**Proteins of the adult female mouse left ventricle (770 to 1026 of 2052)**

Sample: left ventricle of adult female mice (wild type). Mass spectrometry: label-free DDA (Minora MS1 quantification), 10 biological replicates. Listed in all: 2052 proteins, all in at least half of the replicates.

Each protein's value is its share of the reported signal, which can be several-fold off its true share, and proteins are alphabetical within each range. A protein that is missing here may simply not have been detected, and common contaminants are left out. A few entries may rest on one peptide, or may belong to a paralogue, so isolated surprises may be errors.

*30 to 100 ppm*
Gene	Protein name
Abhd11	sn-1-specific diacylglycerol lipase ABHD11
Actr3	Actin-related protein 3
Ap2a2	AP-2 complex subunit alpha-2
Arcn1	Coatomer subunit delta
Asph	Aspartyl/asparaginyl beta-hydroxylase
Bgn	Biglycan
Cdc42	Cell division control protein 42 homolog
Col4a1	Collagen alpha-1(IV) chain
Ddx3x	ATP-dependent RNA helicase DDX3X
Dhrs11	Dehydrogenase/reductase SDR family member 11
Eef1a1	Elongation factor 1-alpha 1
Eloc	Elongin-C
Fam136a	Protein FAM136A
Gcsh	Glycine cleavage system H protein, mitochondrial
Glrx3	Glutaredoxin-3
Gpx1	Glutathione peroxidase 1
Hmgcl	Hydroxymethylglutaryl-CoA lyase, mitochondrial
Hnrnpab	Heterogeneous nuclear ribonucleoprotein A/B
Ighg1	Ig gamma-1 chain C region secreted form
Kgd4	Alpha-ketoglutarate dehydrogenase component 4
Kpnb1	Importin subunit beta-1
Lmod2	Leiomodin-2
Lta4h	Leukotriene A-4 hydrolase
Mcee	Methylmalonyl-CoA epimerase, mitochondrial
Mtnd1	NADH-ubiquinone oxidoreductase chain 1
Mtnd4	NADH-ubiquinone oxidoreductase chain 4
Mtx1	Metaxin-1
Nol3	Nucleolar protein 3
Nsfl1c	NSFL1 cofactor p47
Otub1	Ubiquitin thioesterase OTUB1
Pvr	Poliovirus receptor
Rab21	Ras-related protein Rab-21
Rpl13	Large ribosomal subunit protein eL13
Rpl23	Large ribosomal subunit protein uL14
Rpl7	Large ribosomal subunit protein uL30
Rps2	Small ribosomal subunit protein uS5
Set	Protein SET
Sh3bgr	SH3 domain-binding glutamic acid-rich protein
Ssbp1	Single-stranded DNA-binding protein, mitochondrial
Synpo2	Synaptopodin-2
Zbed5	SCAN domain containing 3

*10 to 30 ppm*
Gene	Protein name
Aamdc	Mth938 domain-containing protein
Abcb10	ATP-binding cassette sub-family B member 10, mitochondrial
Aco1	Cytoplasmic aconitate hydratase
Acot9	Acyl-coenzyme A thioesterase 9, mitochondrial
Acp1	Low molecular weight phosphotyrosine protein phosphatase
Acsf2	Medium-chain acyl-CoA ligase ACSF2, mitochondrial
Actr1a	Alpha-centractin
Add2	Beta-adducin
Ahnak2	AHNAK nucleoprotein 2
Aimp1	Aminoacyl tRNA synthase complex-interacting multifunctional protein 1
Akr1a1	Aldo-keto reductase family 1 member A1
Alad	Delta-aminolevulinic acid dehydratase
Aldh1b1	Aldehyde dehydrogenase X, mitochondrial
Aldh9a1	4-trimethylaminobutyraldehyde dehydrogenase
Ank2	Ankyrin-2
Anxa1	Annexin A1
Anxa4	Annexin A4
Ap1b1	AP-1 complex subunit beta-1
Apoc3	Apolipoprotein C-III
Apoh	Beta-2-glycoprotein 1
Arf5	ADP-ribosylation factor 5
Arl6ip5	PRA1 family protein 3
Atp6v1b2	V-type proton ATPase subunit B, brain isoform
BC049762	BC049762 protein
Bola3	BolA-like protein 3
C8orf82	UPF0598 protein C8orf82 homolog
Cacna2d1	Voltage-dependent calcium channel subunit alpha-2/delta-1
Calu	Calumenin
Cap1	Adenylyl cyclase-associated protein 1
Cap2	Adenylyl cyclase-associated protein 2
Capn2	Calpain-2 catalytic subunit
Capns1	Calpain small subunit 1
Cast	Calpastatin
Cct5	T-complex protein 1 subunit epsilon
Cct6a	T-complex protein 1 subunit zeta
Cct7	T-complex protein 1 subunit eta
Clic1	Chloride intracellular channel protein 1
Cluh	Clustered mitochondria protein homolog
Cnbd2	Cyclic nucleotide-binding domain-containing protein 2
Cndp2	Cytosolic non-specific dipeptidase
Col1a1	Collagen alpha-1(I) chain
Col1a2	Collagen alpha-2(I) chain
Cops3	COP9 signalosome complex subunit 3
Cops4	COP9 signalosome complex subunit 4
Cox17	Cytochrome c oxidase copper chaperone
Cox20	Cytochrome c oxidase assembly protein COX20, mitochondrial
Cox5b	Cytochrome c oxidase subunit 5B, mitochondrial
Cpne1	Copine-1
Creld2	Protein disulfide isomerase Creld2
Csrp1	Cysteine and glycine-rich protein 1
Dag1	Dystroglycan 1
Ddx39b	Spliceosome RNA helicase Ddx39b
Ddx51	ATP-dependent RNA helicase DDX51
Dhdh	Trans-1,2-dihydrobenzene-1,2-diol dehydrogenase
Dpysl3	Dihydropyrimidinase-related protein 3
Dtna	Dystrobrevin
Dusp3	Dual-specificity protein phosphatase 3
Dynlrb1	Dynein light chain roadblock
Dysf	Dysferlin
Echdc2	Enoyl-CoA hydratase domain-containing protein 2, mitochondrial
Echdc3	Enoyl-CoA hydratase domain-containing protein 3, mitochondrial
Ecpas	Proteasome adapter and scaffold protein ECM29
Eif1	Eukaryotic translation initiation factor 1
Eif3j2	Eukaryotic translation initiation factor 3 subunit J-B
Epb41	Protein 4.1
Erp29	Endoplasmic reticulum resident protein 29
Ezr	Ezrin
F13a1	Coagulation factor XIII A chain
Fahd1	Oxaloacetate tautomerase FAHD1, mitochondrial
Fblim1	Filamin-binding LIM protein 1
Fech	Ferrochelatase, mitochondrial
Fermt2	Fermitin family homolog 2
Fermt3	Fermitin family homolog 3
Fkbp4	Peptidyl-prolyl cis-trans isomerase FKBP4
Fn1	Fibronectin
Fundc2	FUN14 domain-containing protein 2
Gart	Trifunctional purine biosynthetic protein adenosine-3
Gbe1	1,4-alpha-glucan-branching enzyme
Gdi1	Rab GDP dissociation inhibitor alpha
Gk	Glycerol kinase
Gm10036	Predicted gene 10036
Gm20431	Predicted gene 20431
Gnas	Guanine nucleotide-binding protein G(s) subunit alpha isoforms XLas
Gnb2	Guanine nucleotide-binding protein G(I)/G(S)/G(T) subunit beta-2
Gpc1	Glypican-1
Gpd2	Glycerol-3-phosphate dehydrogenase
Gpt	Alanine aminotransferase 1
Gpx3	Glutathione peroxidase 3
Gstz1	Maleylacetoacetate isomerase
Gypa	Glycophorin-A
H1-5	Histone H1.5
H2-D1	H-2 class I histocompatibility antigen, D-B alpha chain
Hagh	Hydroxyacyl glutathione hydrolase
Hdgf	Hepatoma-derived growth factor
Hdlbp	Vigilin
Hnrnpa1	Heterogeneous nuclear ribonucleoprotein A1
Hnrnpc	Heterogeneous nuclear ribonucleoproteins C1/C2
Hnrnpd	Heterogeneous nuclear ribonucleoprotein D0
Hsd17b4	Peroxisomal multifunctional enzyme type 2
Hspb2	Heat shock protein beta-2
Htra2	Serine protease HTRA2, mitochondrial
Igtp	Immunity-related GTPase family M protein 3
Iigp1	Interferon-inducible GTPase 1
Isoc2a	Isochorismatase domain-containing protein 2A
Itga7	Integrin alpha-7
Itih4	Inter alpha-trypsin inhibitor, heavy chain 4
Lama4	Laminin subunit alpha-4
Lbr	Delta(14)-sterol reductase LBR
Lmo7	LIM domain only 7
Lnpep	Leucyl-cystinyl aminopeptidase
Macroh2a1	Core histone macro-H2A.1
Mapkapk2	MAP kinase-activated protein kinase 2
Mapt	Microtubule-associated protein
Mars	Methionine--tRNA ligase, cytoplasmic
Mecr	Enoyl-[acyl-carrier-protein] reductase, mitochondrial
Mgll	Monoglyceride lipase
Micos13	MICOS complex subunit MIC13
Mlip	Muscular LMNA-interacting protein
Mrrf	Ribosome-recycling factor, mitochondrial
Msi2	RNA-binding protein Musashi homolog 2
Mtnd5	NADH-ubiquinone oxidoreductase chain 5
Myh4	Myosin-4
Myl1	Myosin light chain 1/3, skeletal muscle isoform
Myl11	Myosin regulatory light chain 11
Myl9	Myosin regulatory light polypeptide 9
Ndufa1	NADH dehydrogenase [ubiquinone] 1 alpha subcomplex subunit 1
Ndufaf3	NADH dehydrogenase [ubiquinone] 1 alpha subcomplex assembly factor 3
Nedd8	Ubiquitin-like protein NEDD8
Nfe2l3	Nuclear factor erythroid 2-related factor 3
Nfu1	NFU1 iron-sulfur cluster scaffold homolog, mitochondrial
Npm1	Nucleophosmin
Nqo2	Ribosyldihydronicotinamide dehydrogenase [quinone]
Ogn	Mimecan
Oxsm	3-oxoacyl-[acyl-carrier-protein] synthase, mitochondrial
Pacsin3	Protein kinase C and casein kinase II substrate protein 3
Palmd	Palmdelphin
Pcbp2	Poly(rC)-binding protein 2
Pdcd6ip	Programmed cell death 6-interacting protein
Pdia6	Protein disulfide-isomerase A6
Pfdn2	Prefoldin subunit 2
Pgp	Glycerol-3-phosphate phosphatase
Pls3	Plastin-3
Pnp	Purine nucleoside phosphorylase
Psma6	Proteasome subunit alpha type-6
Psmb4	Proteasome subunit beta type-4
Psmc1	26S proteasome regulatory subunit 4
Psmc3	26S proteasome regulatory subunit 6A
Psmd3	26S proteasome non-ATPase regulatory subunit 3
Psmd4	26S proteasome non-ATPase regulatory subunit 4
Psmd9	26S proteasome non-ATPase regulatory subunit 9
Ptpn11	Tyrosine-protein phosphatase non-receptor type 11
Qars	Glutamine--tRNA ligase
Rab10	Ras-related protein Rab-10
Rab18	Ras-related protein Rab-18
Rac1	RAS-related C3 botulinum substrate 1, isoform CRA_a
Rala	Ras-related protein Ral-A
Rpl10	Large ribosomal subunit protein uL16
Rpl10a	Ribosomal protein
Rpl18	Large ribosomal subunit protein eL18
Rpl18a	60S ribosomal protein L18a
Rpl19	Large ribosomal subunit protein eL19
Rpl24	Large ribosomal subunit protein eL24
Rpl27	Large ribosomal subunit protein eL27
Rpl27a	Large ribosomal subunit protein uL15
Rpl7a	Large ribosomal subunit protein eL8
Rpl8	Large ribosomal subunit protein uL2
Rpn1	Dolichyl-diphosphooligosaccharide--protein glycosyltransferase subunit 1
Rps13	Small ribosomal subunit protein uS15
Rps15a	Small ribosomal subunit protein uS8
Rps17	Small ribosomal subunit protein eS17
Rps26	Small ribosomal subunit protein eS26
Rps27	Small ribosomal subunit protein eS27
Rsu1	Ras suppressor protein 1
Rtcb	RNA-splicing ligase RtcB homolog
Rtn2	Reticulon-2
Rtn3	Reticulon-3
Ruvbl2	RuvB-like 2
Sccpdh	Saccharopine dehydrogenase-like oxidoreductase
Scrn2	Secernin-2
Sept7	Septin-7
Septin2	Septin-2
Serpinf2	Alpha-2-antiplasmin
Sfpq	Splicing factor, proline- and glutamine-rich
Sgcd	Delta-sarcoglycan
Sgcg	Gamma-sarcoglycan
Slc27a1	Long-chain fatty acid transport protein 1
Smim20	Small integral membrane protein 20
Smpx	Small muscular protein
Sord	Sorbitol dehydrogenase
Stat1	Signal transducer and activator of transcription
Svil	Supervillin
Tacc2	Transforming acidic coiled-coil-containing protein 2
Taco1	Translational activator of cytochrome c oxidase 1
Timmdc1	Complex I assembly factor TIMMDC1, mitochondrial
Tkt	Transketolase
Tmem143	Transmembrane protein 143
Tmem160	Transmembrane protein 160
Tmem65	Transmembrane protein 65
Tmpo	Lamina-associated polypeptide 2, isoforms beta/delta/epsilon/gamma
Tmsb4x	Thymosin beta-4
Tmx1	Thioredoxin-related transmembrane protein 1
Tom1	Target of Myb protein 1
Tomm22	Mitochondrial import receptor subunit TOM22 homolog
Tpm2	Tropomyosin beta chain
Tpm3	Tropomyosin alpha-3 chain
Tppp3	Tubulin polymerization-promoting protein family member 3
Tst	Thiosulfate sulfurtransferase
Ube2d3	Ubiquitin-conjugating enzyme E2 D3
Uchl3	Ubiquitin carboxyl-terminal hydrolase isozyme L3
Vars	Valine--tRNA ligase
Vtn	Vitronectin
Vwf	von Willebrand factor
Wars1	Tryptophan--tRNA ligase, cytoplasmic
Wfs1	Wolframin
Ybx1	Y-box-binding protein 1
Ywhaq	14-3-3 protein theta